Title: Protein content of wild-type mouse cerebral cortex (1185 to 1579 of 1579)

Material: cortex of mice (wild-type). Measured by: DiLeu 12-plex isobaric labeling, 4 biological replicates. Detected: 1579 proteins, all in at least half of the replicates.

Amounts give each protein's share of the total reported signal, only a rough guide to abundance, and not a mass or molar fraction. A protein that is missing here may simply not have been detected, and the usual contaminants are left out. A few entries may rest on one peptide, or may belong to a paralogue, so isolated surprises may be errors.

rank,gene,description,amount (ppm)
1185,Ppp1r11,E3 ubiquitin-protein ligase PPP1R11,120
1186,Fbxo41,F-box only protein 41,120
1187,Gpd1l,Glycerol-3-phosphate dehydrogenase 1-like protein,120
1188,Rap1gap,Rap1 GTPase-activating protein 1,120
1189,Slc12a2,Solute carrier family 12 member 2,120
1190,Hes1,Transcription factor HES-1,120
1191,Tyk2,Non-receptor tyrosine-protein kinase TYK2,120
1192,Efr3b,Protein EFR3 homolog B,120
1193,Ergic1,Endoplasmic reticulum-Golgi intermediate compartment protein 1,120
1194,Tbca,Tubulin-specific chaperone A,120
1195,Kif21a,Kinesin-like protein KIF21A,120
1196,Slc30a3,Probable proton-coupled zinc antiporter SLC30A3,120
1197,Hsbp1,Heat shock factor-binding protein 1,120
1198,Caprin1,Caprin-1,120
1199,Kcna1,Potassium voltage-gated channel subfamily A member 1,120
1200,Rgs6,Regulator of G-protein signaling 6,120
1201,Casp8ap2,CASP8-associated protein 2,120
1202,Ube2v1,Ubiquitin-conjugating enzyme E2 variant 1,120
1203,Pdia6,Protein disulfide-isomerase A6,120
1204,Specc1,Cytospin-B,120
1205,Fbxl13,F-box and leucine-rich repeat protein 13,120
1206,Csnk1a1,Casein kinase I isoform alpha,120
1207,Ndufa2,NADH dehydrogenase [ubiquinone] 1 alpha subcomplex subunit 2,120
1208,Prkcsh,Glucosidase 2 subunit beta,120
1209,Aco1,Cytoplasmic aconitate hydratase,120
1210,Sugt1,Protein SGT1 homolog,110
1211,Stk32c,Serine/threonine-protein kinase 32C,110
1212,Lingo1,Leucine-rich repeat and immunoglobulin-like domain-containing nogo receptor-interacting protein 1,110
1213,Srpk2,SRSF protein kinase 2,110
1214,Clptm1,Putative lipid scramblase CLPTM1,110
1215,Ak5,Adenylate kinase isoenzyme 5,110
1216,Tinagl1,Tubulointerstitial nephritis antigen-like,110
1217,Nif3l1,NIF3-like protein 1,110
1218,Adgrl3,Adhesion G protein-coupled receptor L3,110
1219,Hdgfl3,Hepatoma-derived growth factor-related protein 3,110
1220,Nudc,Nuclear migration protein nudC,110
1221,Cpne1,Copine-1,110
1222,Dync1i2,Cytoplasmic dynein 1 intermediate chain 2,110
1223,Cpe,Carboxypeptidase E,110
1224,Sms,Spermine synthase,110
1225,Lactb,"Serine beta-lactamase-like protein LACTB, mitochondrial",110
1226,Opalin,Opalin,110
1227,Ttyh1,Protein tweety homolog 1,110
1228,Ryr2,Ryanodine receptor 2,110
1229,Gng13,Guanine nucleotide-binding protein G(I)/G(S)/G(O) subunit gamma-13,110
1230,Prune1,Exopolyphosphatase PRUNE1,110
1231,Cops3,COP9 signalosome complex subunit 3,110
1232,Gltp,Glycolipid transfer protein,110
1233,Rpl26,Large ribosomal subunit protein uL24,110
1234,Camk1d,Calcium/calmodulin-dependent protein kinase type 1D,110
1235,Nutf2,Nuclear transport factor 2,110
1236,Ado,2-aminoethanethiol dioxygenase,110
1237,Adss1,Adenylosuccinate synthetase isozyme 1,110
1238,G6pdx,Glucose-6-phosphate 1-dehydrogenase X,110
1239,Rbfox3,RNA binding protein fox-1 homolog 3,110
1240,Vbp1,Prefoldin subunit 3,110
1241,Plpbp,Pyridoxal phosphate homeostasis protein,110
1242,Sh3bgrl3,SH3 domain-binding glutamic acid-rich-like protein 3,110
1243,Nudt3,Diphosphoinositol polyphosphate phosphohydrolase 1,110
1244,C1qc,Complement C1q subcomponent subunit C,110
1245,Kif3b,Kinesin-like protein KIF3B,110
1246,Pccb,"Propionyl-CoA carboxylase beta chain, mitochondrial",110
1247,Atic,Bifunctional purine biosynthesis protein ATIC,110
1248,Cox6c,Cytochrome c oxidase subunit 6C,110
1249,Pspc1,Paraspeckle component 1,110
1250,Por,NADPH--cytochrome P450 reductase,110
1251,Cd47,Leukocyte surface antigen CD47,110
1252,Psma3,Proteasome subunit alpha type-3,110
1253,Stx12,Syntaxin-12,100
1254,Naxd,ATP-dependent (S)-NAD(P)H-hydrate dehydratase,100
1255,Kcna2,Potassium voltage-gated channel subfamily A member 2,100
1256,Dhrs1,Dehydrogenase/reductase SDR family member 1,100
1257,Pcca,"Propionyl-CoA carboxylase alpha chain, mitochondrial",100
1258,Mpp3,MAGUK p55 subfamily member 3,100
1259,Slc25a1,"Tricarboxylate transport protein, mitochondrial",100
1260,Serbp1,SERPINE1 mRNA-binding protein 1,100
1261,Wfs1,Wolframin,100
1262,Rasgrf2,Ras-specific guanine nucleotide-releasing factor 2,100
1263,Alad,Delta-aminolevulinic acid dehydratase,100
1264,Cacng2,Voltage-dependent calcium channel gamma-2 subunit,100
1265,Bcat1,"Branched-chain-amino-acid aminotransferase, cytosolic",100
1266,Pfdn2,Prefoldin subunit 2,100
1267,Grm7,Metabotropic glutamate receptor 7,100
1268,Me1,NADP-dependent malic enzyme,100
1269,Capza1,F-actin-capping protein subunit alpha-1,100
1270,Sbf1,Myotubularin-related protein 5,100
1271,Alg2,"Alpha-1,3/1,6-mannosyltransferase ALG2",100
1272,Acaa1a,"3-ketoacyl-CoA thiolase A, peroxisomal",100
1273,Ermn,Ermin,100
1274,Ilf3,Interleukin enhancer-binding factor 3,99
1275,Gng10,Guanine nucleotide-binding protein G(I)/G(S)/G(O) subunit gamma-10,99
1276,Skt,Sickle tail protein,99
1277,Mpp1,55 kDa erythrocyte membrane protein,98
1278,Usp15,Ubiquitin carboxyl-terminal hydrolase 15,98
1279,Ptpa,Serine/threonine-protein phosphatase 2A activator,98
1280,Tpd52l2,Tumor protein D54,97
1281,H1-0,Histone H1.0,97
1282,Msn,Moesin,97
1283,Bphl,Serine hydrolase BPHL,97
1284,Actn2,Alpha-actinin-2,97
1285,Rpl27a,Large ribosomal subunit protein uL15,97
1286,Me2,"NAD-dependent malic enzyme, mitochondrial",97
1287,Crip2,Cysteine-rich protein 2,96
1288,Prepl,Prolyl endopeptidase-like,96
1289,Ccdc177,Coiled-coil domain-containing protein 177,96
1290,Arf5,ADP-ribosylation factor 5,96
1291,Csnk2a2,Casein kinase II subunit alpha',95
1292,Fcsk,L-fucose kinase,95
1293,Adh5,Alcohol dehydrogenase class-3,95
1294,Aifm1,"Apoptosis-inducing factor 1, mitochondrial",95
1295,Timm8a1,Mitochondrial import inner membrane translocase subunit Tim8 A,94
1296,Pip4k2b,Phosphatidylinositol 5-phosphate 4-kinase type-2 beta,94
1297,Phpt1,14 kDa phosphohistidine phosphatase,94
1298,Ndufb3,NADH dehydrogenase [ubiquinone] 1 beta subcomplex subunit 3,93
1299,Arrb1,Beta-arrestin-1,93
1300,Cdh13,Cadherin-13,93
1301,Ak3,"GTP:AMP phosphotransferase AK3, mitochondrial",92
1302,Ddost,Dolichyl-diphosphooligosaccharide--protein glycosyltransferase 48 kDa subunit,92
1303,Gatd1,Glutamine amidotransferase-like class 1 domain-containing protein 1,92
1304,Hnrnpul2,Heterogeneous nuclear ribonucleoprotein U-like protein 2,92
1305,Lrpprc,"Leucine-rich PPR motif-containing protein, mitochondrial",91
1306,Ptpmt1,Phosphatidylglycerophosphatase and protein-tyrosine phosphatase 1,91
1307,Eif5,Eukaryotic translation initiation factor 5,91
1308,Actr10,Actin-related protein 10,91
1309,Fkbp2,Peptidyl-prolyl cis-trans isomerase FKBP2,91
1310,Gars1,Glycine--tRNA ligase,90
1311,Pgls,6-phosphogluconolactonase,90
1312,Sort1,Sortilin,90
1313,Rps16,Small ribosomal subunit protein uS9,90
1314,Coq7,"NADPH-dependent 3-demethoxyubiquinone 3-hydroxylase, mitochondrial",90
1315,Them6,Protein THEM6,89
1316,Sccpdh,Saccharopine dehydrogenase-like oxidoreductase,89
1317,Asap2,"Arf-GAP with SH3 domain, ANK repeat and PH domain-containing protein 2",89
1318,Cops5,COP9 signalosome complex subunit 5,89
1319,Mlf2,Myeloid leukemia factor 2,88
1320,Habp4,Intracellular hyaluronan-binding protein 4,88
1321,Prkacb,cAMP-dependent protein kinase catalytic subunit beta,87
1322,Kctd12,BTB/POZ domain-containing protein KCTD12,87
1323,Sorbs1,Sorbin and SH3 domain-containing protein 1,86
1324,Apbb1,Amyloid beta precursor protein binding family B member 1,86
1325,Endod1,Endonuclease domain-containing 1 protein,85
1326,Exoc8,Exocyst complex component 8,85
1327,Ppp1r12a,Protein phosphatase 1 regulatory subunit 12A,85
1328,Ensa,Alpha-endosulfine,85
1329,Rpl17,Large ribosomal subunit protein uL22,84
1330,Eipr1,EARP and GARP complex-interacting protein 1,84
1331,Eps15l1,Epidermal growth factor receptor substrate 15-like 1,84
1332,Brsk1,Serine/threonine-protein kinase BRSK1,84
1333,Tnpo3,Transportin-3,84
1334,Rpl34,Large ribosomal subunit protein eL34,84
1335,Ndel1,Nuclear distribution protein nudE-like 1,83
1336,Sult4a1,Sulfotransferase 4A1,83
1337,Etfdh,"Electron transfer flavoprotein-ubiquinone oxidoreductase, mitochondrial",82
1338,Nid1,Nidogen-1,82
1339,Uso1,General vesicular transport factor p115,82
1340,Mark1,Serine/threonine-protein kinase MARK1,82
1341,Myef2,Myelin expression factor 2,82
1342,Sumo2,Small ubiquitin-related modifier 2,82
1343,Ilf2,Interleukin enhancer-binding factor 2,82
1344,Oscp1,Protein OSCP1,82
1345,Gabrb3,Gamma-aminobutyric acid receptor subunit beta-3,81
1346,Cab39l,Calcium-binding protein 39-like,81
1347,Atp6v1g1,V-type proton ATPase subunit G 1,81
1348,Slc8a1,Sodium/calcium exchanger 1,81
1349,Gmfb,Glia maturation factor beta,81
1350,Hycc2,Hyccin 2,80
1351,Cul2,Cullin-2,79
1352,Clvs2,Clavesin-2,79
1353,Nrxn2,Neurexin-2,79
1354,Vps53,Vacuolar protein sorting-associated protein 53 homolog,79
1355,Tsc22d1,TSC22 domain family protein 1,78
1356,Macroh2a2,Core histone macro-H2A.2,78
1357,Prkcd,Protein kinase C delta type,77
1358,Exoc2,Exocyst complex component 2,77
1359,Osbpl1a,Oxysterol-binding protein-related protein 1,76
1360,Pin1,Peptidyl-prolyl cis-trans isomerase NIMA-interacting 1,76
1361,Hsd17b11,Estradiol 17-beta-dehydrogenase 11,76
1362,Tsnax,Translin-associated protein X,76
1363,Slc14a1,Urea transporter 1,76
1364,Gabbr2,Gamma-aminobutyric acid type B receptor subunit 2,76
1365,Eif3e,Eukaryotic translation initiation factor 3 subunit E,75
1366,Bcl2l13,Bcl-2-like protein 13,75
1367,Naca,Nascent polypeptide-associated complex subunit alpha,75
1368,Ube2k,Ubiquitin-conjugating enzyme E2 K,74
1369,Apoo,MICOS complex subunit Mic26,74
1370,Smpd3,Sphingomyelin phosphodiesterase 3,74
1371,Wasf3,Actin-binding protein WASF3,74
1372,Enpp6,Glycerophosphocholine cholinephosphodiesterase ENPP6,74
1373,Hspa2,Heat shock-related 70 kDa protein 2,74
1374,Picalm,Phosphatidylinositol-binding clathrin assembly protein,73
1375,Mgll,Monoglyceride lipase,73
1376,Arfgap1,ADP-ribosylation factor GTPase-activating protein 1,73
1377,Serpina1c,Alpha-1-antitrypsin 1-3,73
1378,Faf2,FAS-associated factor 2,73
1379,Plcxd3,PI-PLC X domain-containing protein 3,72
1380,Gng4,Guanine nucleotide-binding protein G(I)/G(S)/G(O) subunit gamma-4,72
1381,Rida,2-iminobutanoate/2-iminopropanoate deaminase,72
1382,Lynx1,Ly-6/neurotoxin-like protein 1,72
1383,Lypla2,Acyl-protein thioesterase 2,71
1384,Tmed10,Transmembrane emp24 domain-containing protein 10,71
1385,Usp11,Ubiquitin carboxyl-terminal hydrolase 11,70
1386,Glrx5,"Glutaredoxin-related protein 5, mitochondrial",70
1387,Eif3a,Eukaryotic translation initiation factor 3 subunit A,69
1388,Mthfd1l,"Monofunctional C1-tetrahydrofolate synthase, mitochondrial",69
1389,Rnf214,RING finger protein 214,69
1390,Plpp3,Phospholipid phosphatase 3,69
1391,Grin2b,"Glutamate receptor ionotropic, NMDA 2B",69
1392,Hmga1,High mobility group protein HMG-I/HMG-Y,69
1393,Strip1,Striatin-interacting protein 1,68
1394,Acadvl,"Very long-chain specific acyl-CoA dehydrogenase, mitochondrial",68
1395,Dock3,Dedicator of cytokinesis protein 3,68
1396,Srsf4,Serine/arginine-rich splicing factor 4,67
1397,Aldh9a1,4-trimethylaminobutyraldehyde dehydrogenase,67
1398,Coq3,"Ubiquinone biosynthesis O-methyltransferase, mitochondrial",67
1399,Lsm8,U6 snRNA-associated Sm-like protein LSm8,66
1400,Mprip,Myosin phosphatase Rho-interacting protein,66
1401,Prmt1,Protein arginine N-methyltransferase 1,66
1402,Lnpk,Endoplasmic reticulum junction formation protein lunapark,66
1403,Prrt3,Proline-rich transmembrane protein 3,65
1404,Chd4,Chromodomain-helicase-DNA-binding protein 4,65
1405,Pdia4,Protein disulfide-isomerase A4,64
1406,Fahd2a,"Oxaloacetate tautomerase Fahd2a, mitochondrial",64
1407,Adsl,Adenylosuccinate lyase,63
1408,Hacd2,Very-long-chain (3R)-3-hydroxyacyl-CoA dehydratase 2,63
1409,Tktl1,Transketolase-like protein 1,63
1410,Diras1,GTP-binding protein Di-Ras1,62
1411,Ptms,Parathymosin,62
1412,Blvrb,Flavin reductase (NADPH),62
1413,Thop1,Thimet oligopeptidase,62
1414,Rps6ka5,Ribosomal protein S6 kinase alpha-5,62
1415,Gpc1,Glypican-1,61
1416,Arl3,ADP-ribosylation factor-like protein 3,61
1417,Fkbp3,Peptidyl-prolyl cis-trans isomerase FKBP3,61
1418,Hnrnpm,Heterogeneous nuclear ribonucleoprotein M,61
1419,Gcsh,"Glycine cleavage system H protein, mitochondrial",61
1420,Timm44,Mitochondrial import inner membrane translocase subunit TIM44,60
1421,Serpina3k,Serine protease inhibitor A3K,60
1422,Hadh,"Hydroxyacyl-coenzyme A dehydrogenase, mitochondrial",59
1423,Prkag2,5'-AMP-activated protein kinase subunit gamma-2,59
1424,Slirp,"SRA stem-loop-interacting RNA-binding protein, mitochondrial",59
1425,Psmd3,26S proteasome non-ATPase regulatory subunit 3,59
1426,Adcy5,Adenylate cyclase type 5,59
1427,Nae1,NEDD8-activating enzyme E1 regulatory subunit,58
1428,Tmpo,"Lamina-associated polypeptide 2, isoforms beta/delta/epsilon/gamma",58
1429,Arpp19,cAMP-regulated phosphoprotein 19,58
1430,Pex14,Peroxisomal membrane protein PEX14,58
1431,Oxsr1,Serine/threonine-protein kinase OSR1,58
1432,Psmc1,26S proteasome regulatory subunit 4,57
1433,Rab1b,Ras-related protein Rab-1B,57
1434,Sec31a,Protein transport protein Sec31A,57
1435,Gstm7,Glutathione S-transferase Mu 7,57
1436,Bag5,BAG family molecular chaperone regulator 5,56
1437,Znf207,BUB3-interacting and GLEBS motif-containing protein ZNF207,56
1438,Snrpd3,Small nuclear ribonucleoprotein Sm D3,56
1439,Hapln4,Hyaluronan and proteoglycan link protein 4,56
1440,Prpf8,Pre-mRNA-processing-splicing factor 8,56
1441,Ablim1,Actin-binding LIM protein 1,56
1442,Tm9sf2,Transmembrane 9 superfamily member 2,55
1443,Evl,Ena/VASP-like protein,55
1444,Pef1,Peflin,55
1445,Spr,Sepiapterin reductase,54
1446,Cplx1,Complexin-1,54
1447,Pkp4,Plakophilin-4,54
1448,Ppp2r5c,Serine/threonine-protein phosphatase 2A 56 kDa regulatory subunit gamma isoform,53
1449,Myo1d,Unconventional myosin-Id,52
1450,Camk1,Calcium/calmodulin-dependent protein kinase type 1,52
1451,Rbbp7,Histone-binding protein RBBP7,52
1452,Arpc5,Actin-related protein 2/3 complex subunit 5,52
1453,Hacd3,Very-long-chain (3R)-3-hydroxyacyl-CoA dehydratase 3,51
1454,Epm2aip1,EPM2A-interacting protein 1,51
1455,Eppk1,Epiplakin,51
1456,Ykt6,Synaptobrevin homolog YKT6,50
1457,Hp1bp3,Heterochromatin protein 1-binding protein 3,49
1458,Cdv3,Protein CDV3,49
1459,Lrrc57,Leucine-rich repeat-containing protein 57,49
1460,mt-Nd3,NADH-ubiquinone oxidoreductase chain 3,48
1461,Jpt1,Jupiter microtubule associated homolog 1,48
1462,Ubap2l,Ubiquitin-associated protein 2-like,48
1463,Cenpv,Centromere protein V,48
1464,Clip1,CAP-Gly domain-containing linker protein 1,47
1465,Sparcl1,SPARC-like protein 1,47
1466,Trim3,Tripartite motif-containing protein 3,46
1467,Upf1,Regulator of nonsense transcripts 1,46
1468,Dazap1,DAZ-associated protein 1,45
1469,Nfs1,Cysteine desulfurase,45
1470,Slc38a3,Sodium-coupled neutral amino acid transporter 3,44
1471,Cacng3,Voltage-dependent calcium channel gamma-3 subunit,44
1472,Unc13a,Protein unc-13 homolog A,44
1473,Irgq,Immunity-related GTPase family Q protein,43
1474,Lin7c,Protein lin-7 homolog C,43
1475,Atxn2l,Ataxin-2-like protein,43
1476,Dnajb4,DnaJ homolog subfamily B member 4,43
1477,Slc39a10,Zinc transporter ZIP10,43
1478,Gfer,FAD-linked sulfhydryl oxidase ALR,43
1479,Slmap,Sarcolemmal membrane-associated protein,42
1480,Erp44,Endoplasmic reticulum resident protein 44,42
1481,Cbx3,Chromobox protein homolog 3,42
1482,Iqsec2,IQ motif and SEC7 domain-containing protein 2,42
1483,Macrod1,ADP-ribose glycohydrolase MACROD1,42
1484,Snap29,Synaptosomal-associated protein 29,41
1485,Dhrs4,Dehydrogenase/reductase SDR family member 4,41
1486,Myadm,Myeloid-associated differentiation marker,39
1487,Eif3i,Eukaryotic translation initiation factor 3 subunit I,39
1488,Fxyd1,Phospholemman,39
1489,Tsfm,"Elongation factor Ts, mitochondrial",39
1490,Stum,Protein stum homolog,38
1491,Col1a2,Collagen alpha-2(I) chain,38
1492,Tmx2,Thioredoxin-related transmembrane protein 2,37
1493,Arl6ip5,PRA1 family protein 3,37
1494,Mob4,MOB-like protein phocein,37
1495,Eea1,Early endosome antigen 1,37
1496,Psmd2,26S proteasome non-ATPase regulatory subunit 2,37
1497,Hspa1l,Heat shock 70 kDa protein 1-like,36
1498,Hdac2,Histone deacetylase 2,36
1499,Rmdn3,Regulator of microtubule dynamics protein 3,36
1500,Clpp,"ATP-dependent Clp protease proteolytic subunit, mitochondrial",36
1501,Syt12,Synaptotagmin-12,36
1502,Exoc7,Exocyst complex component 7,36
1503,Chl1,Neural cell adhesion molecule L1-like protein,35
1504,Ndufb9,NADH dehydrogenase [ubiquinone] 1 beta subcomplex subunit 9,35
1505,Coq9,"Ubiquinone biosynthesis protein COQ9, mitochondrial",35
1506,Pitpnc1,Cytoplasmic phosphatidylinositol transfer protein 1,35
1507,Mien1,Migration and invasion enhancer 1,35
1508,Psma2,Proteasome subunit alpha type-2,35
1509,Ubxn6,UBX domain-containing protein 6,34
1510,Hibch,"3-hydroxyisobutyryl-CoA hydrolase, mitochondrial",34
1511,Tln2,Talin-2,34
1512,Hebp1,Heme-binding protein 1,34
1513,Gdap1,Ganglioside-induced differentiation-associated protein 1,34
1514,Eif4g1,Eukaryotic translation initiation factor 4 gamma 1,34
1515,Rpl29,Large ribosomal subunit protein eL29,33
1516,Tbcb,Tubulin-folding cofactor B,33
1517,Tsg101,Tumor susceptibility gene 101 protein,33
1518,Rps28,Small ribosomal subunit protein eS28,33
1519,Hsd17b10,3-hydroxyacyl-CoA dehydrogenase type-2,33
1520,Fmr1,Fragile X messenger ribonucleoprotein 1,32
1521,Ccdc136,Coiled-coil domain-containing protein 136,31
1522,Lamc1,Laminin subunit gamma-1,31
1523,Atad1,Outer mitochondrial transmembrane helix translocase,31
1524,Cryz,Quinone oxidoreductase,31
1525,Wbp2,WW domain-binding protein 2,30
1526,Myo6,Unconventional myosin-VI,30
1527,Mrpl12,Large ribosomal subunit protein bL12m,29
1528,Pgrmc2,Membrane-associated progesterone receptor component 2,29
1529,Slc7a5,Large neutral amino acids transporter small subunit 1,29
1530,Slc25a18,Mitochondrial glutamate carrier 2,28
1531,Afdn,Afadin,28
1532,Pzp,Pregnancy zone protein,28
1533,Eif1ax,"Eukaryotic translation initiation factor 1A, X-chromosomal",28
1534,Cops8,COP9 signalosome complex subunit 8,27
1535,Tpd52,Tumor protein D52,27
1536,Bscl2,Seipin,27
1537,Stam,Signal transducing adapter molecule 1,27
1538,Gaa,Lysosomal alpha-glucosidase,27
1539,Npy,Pro-neuropeptide Y,26
1540,Cep170b,Centrosomal protein of 170 kDa protein B,26
1541,Rnf14,E3 ubiquitin-protein ligase RNF14,26
1542,Chchd2,Coiled-coil-helix-coiled-coil-helix domain-containing protein 2,25
1543,Pepd,Xaa-Pro dipeptidase,25
1544,Tcp11l1,T-complex protein 11-like protein 1,24
1545,Atp9a,Probable phospholipid-transporting ATPase IIA,24
1546,Eif3b,Eukaryotic translation initiation factor 3 subunit B,24
1547,Coasy,Bifunctional coenzyme A synthase,23
1548,Sh3bgrl,Adapter Sh3bgrl,23
1549,Clasp2,CLIP-associating protein 2,23
1550,Get3,ATPase GET3,23
1551,Ppp2r5e,Serine/threonine-protein phosphatase 2A 56 kDa regulatory subunit epsilon isoform,23
1552,Camk4,Calcium/calmodulin-dependent protein kinase type IV,22
1553,Pde4d,"3',5'-cyclic-AMP phosphodiesterase 4D",22
1554,Copa,Coatomer subunit alpha,22
1555,Pitpnm1,Membrane-associated phosphatidylinositol transfer protein 1,22
1556,Fkbp8,Peptidyl-prolyl cis-trans isomerase FKBP8,21
1557,Cyld,Ubiquitin carboxyl-terminal hydrolase CYLD,21
1558,Ndufv3,"NADH dehydrogenase [ubiquinone] flavoprotein 3, mitochondrial",21
1559,Rbbp9,Serine hydrolase RBBP9,20
1560,Tuba1c,Tubulin alpha-1C chain,20
1561,Atp1b3,Sodium/potassium-transporting ATPase subunit beta-3,20
1562,Get4,Golgi to ER traffic protein 4 homolog,19
1563,Dock9,Dedicator of cytokinesis protein 9,19
1564,Macf1,"Microtubule-actin cross-linking factor 1, isoforms 1/2/3/4",18
1565,Fyn,Tyrosine-protein kinase Fyn,18
1566,Sgta,Small glutamine-rich tetratricopeptide repeat-containing protein alpha,18
1567,Syt7,Synaptotagmin-7,17
1568,Naxe,NAD(P)H-hydrate epimerase,16
1569,Ttyh3,Protein tweety homolog 3,15
1570,Adrm1,Proteasomal ubiquitin receptor ADRM1,15
1571,Dlgap4,Disks large-associated protein 4,15
1572,Adk,Adenosine kinase,14
1573,Atp5mg,"ATP synthase F(0) complex subunit g, mitochondrial",14
1574,Slc6a7,Sodium-dependent proline transporter,12
1575,Btbd8,BTB/POZ domain-containing protein 8,11
1576,Ubr1,E3 ubiquitin-protein ligase UBR1,7.6
1577,Amer2,APC membrane recruitment protein 2,5.2
1578,Pmpca,Mitochondrial-processing peptidase subunit alpha,4
1579,Spcs2,Signal peptidase complex subunit 2,1.7